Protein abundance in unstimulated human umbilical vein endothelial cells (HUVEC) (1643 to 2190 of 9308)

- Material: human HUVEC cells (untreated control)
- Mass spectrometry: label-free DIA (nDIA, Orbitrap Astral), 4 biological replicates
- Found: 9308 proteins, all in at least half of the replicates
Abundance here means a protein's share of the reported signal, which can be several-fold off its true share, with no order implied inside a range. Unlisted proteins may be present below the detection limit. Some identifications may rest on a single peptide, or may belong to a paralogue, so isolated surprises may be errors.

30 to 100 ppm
AARSD1 [Q9BTE6]; ABCD3 [P28288]; ABCF2 [Q9UG63]; ABHD14B [Q96IU4]; ABI1 [Q8IZP0]; ACAA1 [P09110]; ACACA [Q13085]; ACOT1 [Q86TX2]; ACSL4 [O60488]; ACTR10 [Q9NZ32]; ADD1 [P35611]; ADIRF [Q15847].
AFG3L2 [Q9Y4W6]; AGFG1 [P52594]; AGK [Q53H12]; AGPAT3 [Q9NRZ7]; AIP [O00170]; AKR1B10 [O60218]; ALDH1A1 [P00352]; ALDH1B1 [P30837]; ALDH3A2 [P51648]; AMPD2 [Q01433]; AP1M1 [Q9BXS5]; AP2A2 [O94973].
AP3B2 [Q13367]; AP3M1 [Q9Y2T2]; ARHGAP29 [Q52LW3]; ARHGEF1 [Q92888]; ARHGEF2 [Q92974]; ARL8A [Q96BM9]; ARMC10 [Q8N2F6]; ARMT1 [Q9H993]; ARPC1A [Q92747]; ATAD1 [Q8NBU5]; ATG3 [Q9NT62]; ATP13A1 [Q9HD20].
ATP1B1 [P05026]; ATP2B4 [P23634]; ATP5MJ [P56378]; ATP6V0A1 [Q93050]; ATP6V1B1 [P15313]; ATXN10 [Q9UBB4]; BCAT2 [O15382]; BCCIP [Q9P287]; BCR [P11274]; BDH2 [Q9BUT1]; BID [P55957]; BIN1 [O00499].
BRIX1 [Q8TDN6]; BRK1 [Q8WUW1]; BST2 [Q10589]; BTK [Q06187]; BYSL [Q13895]; C11orf98 [E9PRG8]; CADM3 [Q8N126]; CAMK1D [Q8IU85]; CAMK2D [Q13557]; CAPNS2 [Q96L46]; CARM1 [Q86X55]; CAVIN3 [Q969G5].
CBX1 [P83916]; CCAR1 [Q8IX12]; CCDC47 [Q96A33]; CCDC6 [Q16204]; CCS [O14618]; CD151 [P48509]; CD2BP2 [O95400]; CDC42BPB [Q9Y5S2]; CDC5L [Q99459]; CDH13 [P55290]; CDH4 [P55283]; CDK1 [P06493].
CDK16 [Q00536]; CDK2 [P24941]; CELF1 [Q92879]; CEP170 [Q5SW79]; CERS2 [Q96G23]; CHCHD2 [Q9Y6H1]; CHD3 [Q12873]; CHMP1A [Q9HD42]; CHMP1B [Q7LBR1]; CHMP4A [Q9BY43]; CHP1 [Q99653]; CISD1 [Q9NZ45].
CLNS1A [P54105]; CLPP [Q16740]; CLPX [O76031]; CMAS [Q8NFW8]; CMBL [Q96DG6]; CNOT1 [A5YKK6]; CNOT9 [Q92600]; COL5A1 [P20908]; COL8A1 [P27658]; COMMD10 [Q9Y6G5]; COPS3 [Q9UNS2]; COPS5 [Q92905].
COPS7A [Q9UBW8]; COPS8 [Q99627]; CPSF1 [Q10570]; CPSF3 [Q9UKF6]; CRIP1 [P50238]; CSNK2A2 [P19784]; CSTF2T [Q9H0L4]; CSTF3 [Q12996]; CTNNBL1 [Q8WYA6]; DAB2 [P98082]; DARS2 [Q6PI48]; DAZAP1 [Q96EP5].
DCK [P27707]; DCTD [P32321]; DCTPP1 [Q9H773]; DCXR [Q7Z4W1]; DDB2 [Q92466]; DDX27 [Q96GQ7]; DDX46 [Q7L014]; DDX47 [Q9H0S4]; DECR2 [Q9NUI1]; DFFA [O00273]; DHRS7 [Q9Y394]; DIS3 [Q9Y2L1].
DLAT [P10515]; DNAJB4 [Q9UDY4]; DNAJC19 [Q96DA6]; DNASE2 [O00115]; DNPH1 [O43598]; DOCK6 [Q96HP0]; DOCK9 [Q9BZ29]; DPP9 [Q86TI2]; DRAP1 [Q14919]; DST [Q03001]; DYNLL2 [Q96FJ2]; DYSF [O75923].
EDC4 [Q6P2E9]; EI24 [O14681]; EIF2A [Q9BY44]; EIF2B3 [Q9NR50]; EIF2B4 [Q9UI10]; EIF4E [P06730]; ELAC2 [Q9BQ52]; EMC1 [Q8N766]; EMC2 [Q15006]; ENAH [Q8N8S7]; ENSA [O43768]; EPB41L2 [O43491].
EPS15 [P42566]; ERAP1 [Q9NZ08]; ESYT2 [A0FGR8]; ETHE1 [O95571]; EXOSC3 [Q9NQT5]; EXOSC4 [Q9NPD3]; FAM114A1 [Q8IWE2]; FAM120A [Q9NZB2]; FAM50A [Q14320]; FHOD1 [Q9Y613]; FIS1 [Q9Y3D6]; FTSJ3 [Q8IY81].
FUNDC2 [Q9BWH2]; FXN [Q16595]; GALNT1 [Q10472]; GAPVD1 [Q14C86]; GATD3 [P0DPI2]; GBA1 [P04062]; GBF1 [Q92538]; GDF15 [Q99988]; GFM1 [Q96RP9]; GGCT [O75223]; GHITM [Q9H3K2]; GIMAP4 [Q9NUV9].
GLRX [P35754]; GLTP [Q9NZD2]; GMPR2 [Q9P2T1]; GNAI3 [P08754]; GNAQ [P50148]; GNL1 [P36915]; GNPDA1 [P46926]; GOLGA2 [Q08379]; GSDME [O60443]; GSK3B [P49841]; GSS [P48637]; GTF2IRD2B [Q6EKJ0].
GTPBP4 [Q9BZE4]; GYG1 [P46976]; HAGH [Q16775]; HDAC2 [Q92769]; HEATR1 [Q9H583]; HEBP1 [Q9NRV9]; HEXA [P06865]; HGS [O14964]; HHIP [Q96QV1]; HIBCH [Q6NVY1]; HNRNPLL [Q8WVV9]; HROB [Q8N3J3].
HS1BP3 [Q53T59]; HSPA13 [P48723]; HSPA4L [O95757]; HSPBP1 [Q9NZL4]; HTRA2 [O43464]; HTT [P42858]; HYI [Q5T013]; HYPK [Q9NX55]; IARS2 [Q9NSE4]; ICAM2 [P13598]; IGBP1 [P78318]; IGF2R [P11717].
INF2 [Q27J81]; INTS11 [Q5TA45]; IPO4 [Q8TEX9]; IRGQ [Q8WZA9]; IST1 [P53990]; ISYNA1 [Q9NPH2]; ITGA6 [P23229]; ITGAV [P06756]; ITPR3 [Q14573]; IVD [P26440]; JUP [P14923]; KIF2A [O00139].
KLC4 [Q9NSK0]; KPNA1 [P52294]; KPNA3 [O00505]; KPNA5 [O15131]; KRR1 [Q13601]; KRT1 [P04264]; KRTCAP2 [Q8N6L1]; LAMTOR1 [Q6IAA8]; LAMTOR3 [Q9UHA4]; LARP4B [Q92615]; LEMD2 [Q8NC56]; LNPEP [Q9UIQ6].
LPCAT2 [Q7L5N7]; LPP [Q93052]; LRRC17 [Q8N6Y2]; LRRFIP2 [Q9Y608]; LSM12 [Q3MHD2]; LSM6 [P62312]; LSS [P48449]; LTBP2 [Q14767]; LUZP1 [Q86V48]; LZIC [Q8WZA0]; MAGED2 [Q9UNF1]; MAOA [P21397].
MAP1S [Q66K74]; MAP7D1 [Q3KQU3]; MAPRE2 [Q15555]; MBNL1 [Q9NR56]; MCM4 [P33991]; MCM5 [P33992]; MCM7 [P33993]; MCRIP1 [C9JLW8]; ME1 [P48163]; MESD [Q14696]; METAP1 [P53582]; MGP [P08493].
MIEN1 [Q9BRT3]; MINPP1 [Q9UNW1]; MMAB [Q96EY8]; MMP14 [P50281]; MOV10 [Q9HCE1]; MRE11 [P49959]; MRI1 [Q9BV20]; MRPL11 [Q9Y3B7]; MRPL14 [Q6P1L8]; MRPL17 [Q9NRX2]; MRPL20 [Q9BYC9]; MRPL22 [Q9NWU5].
MRPL3 [P09001]; MRPL34 [Q9BQ48]; MRPL38 [Q96DV4]; MRPL39 [Q9NYK5]; MRPL43 [Q8N983]; MRPL45 [Q9BRJ2]; MRPL50 [Q8N5N7]; MRPS15 [P82914]; MRPS22 [P82650]; MRPS35 [P82673]; MRRF [Q96E11]; MSH6 [P52701].
MTA2 [O94776]; MTCH1 [Q9NZJ7]; MTREX [P42285]; MYEF2 [Q9P2K5]; MYG1 [Q9HB07]; MYO1E [Q12965]; MYO5A [Q9Y4I1]; MYO6 [Q9UM54]; N4BP1 [O75113]; NAA10 [P41227]; NAA15 [Q9BXJ9]; NAE1 [Q13564].
NAPRT [Q6XQN6]; NCEH1 [Q6PIU2]; NCLN [Q969V3]; NDRG3 [Q9UGV2]; NDUFAF3 [Q9BU61]; NDUFB3 [O43676]; NDUFC2 [O95298]; NDUFS2 [O75306]; NDUFS5 [O43920]; NDUFS7 [O75251]; NDUFV1 [P49821]; NECAP2 [Q9NVZ3].
NECTIN2 [Q92692]; NEMF [O60524]; NFS1 [Q9Y697]; NHERF1 [O14745]; NIPSNAP3A [Q9UFN0]; NIT2 [Q9NQR4]; NLN [Q9BYT8]; NOC2L [Q9Y3T9]; NOL7 [Q9UMY1]; NPC2 [P61916]; NRBP1 [Q9UHY1]; NRDC [O43847].
NT5DC2 [Q9H857]; NUMB [P49757]; NUP133 [Q8WUM0]; NUP155 [O75694]; NUP205 [Q92621]; NUP214 [P35658]; NUP35 [Q8NFH5]; NUP85 [Q9BW27]; NUP98 [P52948]; OCIAD2 [Q56VL3]; OPA1 [O60313]; OSBP [P22059].
OSGEP [Q9NPF4]; OSTC [Q9NRP0]; P3H3 [Q8IVL6]; P4HA2 [O15460]; PAAF1 [Q9BRP4]; PABPC4L [P0CB38]; PALMD [Q9NP74]; PAXBP1 [Q9Y5B6]; PAXX [Q9BUH6]; PCYOX1 [Q9UHG3]; PDCD4 [Q53EL6]; PDXDC1 [Q6P996].
PELP1 [Q8IZL8]; PES1 [O00541]; PGM1 [P36871]; PGM2 [Q96G03]; PGM2L1 [Q6PCE3]; PHPT1 [Q9NRX4]; PICALM [Q13492]; PIN1 [Q13526]; PKN2 [Q16513]; PLCB3 [Q01970]; PLPBP [O94903]; PML [P29590].
PNPLA8 [Q9NP80]; POFUT1 [Q9H488]; POLDIP3 [Q9BY77]; POLE3 [Q9NRF9]; POLR1C [O15160]; POLR2E [P19388]; POLR2L [P62875]; POR [P16435]; PPCS [Q9HAB8]; PPFIBP1 [Q86W92]; PPP1R18 [Q6NYC8]; PPP2R5C [Q13362].
PPP2R5D [Q14738]; PPP3CA [Q08209]; PPP3CB [P16298]; PPP4R1 [Q8TF05]; PRAF2 [O60831]; PRCP [P42785]; PREP [P48147]; PRKRA [O75569]; PROCR [Q9UNN8]; PRPF3 [O43395]; PRPF31 [Q8WWY3]; PRPF4 [O43172].
PRPS1 [P60891]; PRPSAP1 [Q14558]; PRRC1 [Q96M27]; PSMB8 [P28062]; PSMF1 [Q92530]; PTGES2 [Q9H7Z7]; PTK2 [Q05397]; PTPN11 [Q06124]; PTPN12 [Q05209]; PTRH2 [Q9Y3E5]; PTRHD1 [Q6GMV3]; PVR [P15151].
PXDN [Q92626]; PXN [P49023]; PYGL [P06737]; PYM1 [Q9BRP8]; RAB23 [Q9ULC3]; RAB3D [O95716]; RAB3GAP2 [Q9H2M9]; RAB5B [P61020]; RAB8B [Q92930]; RABAC1 [Q9UI14]; RABGGTA [Q92696]; RABL6 [Q3YEC7].
RAC2 [P15153]; RAD50 [Q92878]; RANBP17 [Q9H2T7]; RANBP2 [P49792]; RBBP4 [Q09028]; RBBP7 [Q16576]; RBM10 [P98175]; RBM17 [Q96I25]; RBM4 [Q9BWF3]; RBM4B [Q9BQ04]; RELA [Q04206]; RER1 [O15258].
RFC2 [P35250]; RFC4 [P35249]; RGPD4 [Q7Z3J3]; RHOG [P84095]; RHOT2 [Q8IXI1]; RNPS1 [Q15287]; ROCK2 [O75116]; RPA2 [P15927]; RPA3 [P35244]; RPL22L1 [Q6P5R6]; RPL7L1 [Q6DKI1]; RRP12 [Q5JTH9].
RRS1 [Q15050]; RTCA [O00442]; SACM1L [Q9NTJ5]; SAP30BP [Q9UHR5]; SCFD1 [Q8WVM8]; SCO1 [O75880]; SCYL1 [Q96KG9]; SDF4 [Q9BRK5]; SEC13 [P55735]; SEC23IP [Q9Y6Y8]; SEC61A2 [Q9H9S3]; SEC61G [P60059].
SEC62 [Q99442]; SEC63 [Q9UGP8]; SEPTIN8 [Q92599]; SERPINB1 [P30740]; SF3A2 [Q15428]; SF3B4 [Q15427]; SF3B5 [Q9BWJ5]; SFXN3 [Q9BWM7]; SGSH [P51688]; SH3GL1 [Q99961]; SH3PXD2B [A1X283]; SIGMAR1 [Q99720].
SKP1 [P63208]; SLC25A4 [P12235]; SLC27A4 [Q6P1M0]; SLC30A7 [Q8NEW0]; SLC7A1 [P30825]; SMARCA4 [P51532]; SMARCA5 [O60264]; SMARCB1 [Q12824]; SMARCC1 [Q92922]; SMC1A [Q14683]; SMC3 [Q9UQE7]; SMCHD1 [A6NHR9].
SMNDC1 [O75940]; SMU1 [Q2TAY7]; SNAP29 [O95721]; SNAPIN [O95295]; SNRPF [P62306]; SNX27 [Q96L92]; SNX5 [Q9Y5X3]; SON [P18583]; SORBS3 [O60504]; SPR [P35270]; SPTLC2 [O15270]; SQOR [Q9Y6N5].
SQSTM1 [Q13501]; SRC [P12931]; SRRM1 [Q8IYB3]; SRSF11 [Q05519]; SSR3 [Q9UNL2]; STAT3 [P40763]; STIM1 [Q13586]; STK25 [O00506]; STT3B [Q8TCJ2]; SUCLA2 [Q9P2R7]; SUN2 [Q9UH99]; SWAP70 [Q9UH65].
SYNJ2BP [P57105]; TACO1 [Q9BSH4]; TAPBP [O15533]; TBC1D1 [Q86TI0]; TBCD [Q9BTW9]; TCERG1 [O14776]; TGOLN2 [O43493]; THOC3 [Q96J01]; THOP1 [P52888]; TKTL2 [Q9H0I9]; TM9SF4 [Q92544]; TMED1 [Q13445].
TMED5 [Q9Y3A6]; TMEM126A [Q9H061]; TMEM30A [Q9NV96]; TMTC3 [Q6ZXV5]; TMX2 [Q9Y320]; TNPO3 [Q9Y5L0]; TOLLIP [Q9H0E2]; TOMM22 [Q9NS69]; TOMM7 [Q9P0U1]; TOR1AIP2 [Q8NFQ8]; TP53BP1 [Q12888]; TRA2A [Q13595].
TRIOBP [Q9H2D6]; TRIP11 [Q15643]; TRIP13 [Q15645]; TRIP6 [Q15654]; TRMT10C [Q7L0Y3]; TRPC5 [Q9UL62]; TSFM [P43897]; TSG101 [Q99816]; TUBA3C/TUBA3D [P0DPH7]; TUBA4A [P68366]; TUBG1 [P23258]; TXLNA [P40222].
TXNRD2 [Q9NNW7]; UBE2D3 [P61077]; UBE2E1 [P51965]; UBLCP1 [Q8WVY7]; UBQLN1 [Q9UMX0]; UNC45A [Q9H3U1]; UQCC2 [Q9BRT2]; USP39 [Q53GS9]; USP7 [Q93009]; USP9X [Q93008]; UTRN [P46939]; VAPB [O95292].
VKORC1L1 [Q8N0U8]; VPS26B [Q4G0F5]; VRK1 [Q99986]; VTA1 [Q9NP79]; WASF2 [Q9Y6W5]; WASH3P/WASH2P [C4AMC7]; WBP2 [Q969T9]; WDR18 [Q9BV38]; WDR77 [Q9BQA1]; WNK3 [Q9BYP7]; XPO7 [Q9UIA9]; XPOT [O43592].
XRCC1 [P18887]; YIF1A [O95070]; YIPF5 [Q969M3]; YKT6 [O15498]; YTHDF3 [Q7Z739]; ZC3H15 [Q8WU90]; ZC3HAV1 [Q7Z2W4]; ZNF185 [O15231].